**infC (Translation initiation factor IF-3), Helicobacter pylori [Q9ZMV2]**

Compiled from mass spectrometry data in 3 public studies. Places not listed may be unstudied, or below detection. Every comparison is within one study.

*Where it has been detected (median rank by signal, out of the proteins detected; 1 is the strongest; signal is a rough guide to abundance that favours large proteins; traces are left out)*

cultured cells [no. 340 of 1100 (3 studies, 310 to 740)]

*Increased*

trypsin shaving vs no trypsin, 10 min, unfixed cells [shaving supernatant of live Helicobacter pylori strain J99 cells]: 2.9-fold (n=4)
trypsin shaving vs no trypsin, 20 min, unfixed cells [shaving supernatant of live Helicobacter pylori strain J99 cells]: 2.8-fold (n=4)
trypsin shaving vs no trypsin, 30 min, unfixed cells [shaving supernatant of live Helicobacter pylori strain J99 cells]: 2.3-fold (n=4)
trypsin shaving vs no trypsin, 10 min, PFA-fixed cells [shaving supernatant of live Helicobacter pylori strain J99 cells]: 2.2-fold (n=4)
trypsin shaving vs no trypsin, 30 min, PFA-fixed cells [shaving supernatant of live Helicobacter pylori strain J99 cells]: 1.7-fold (n=4)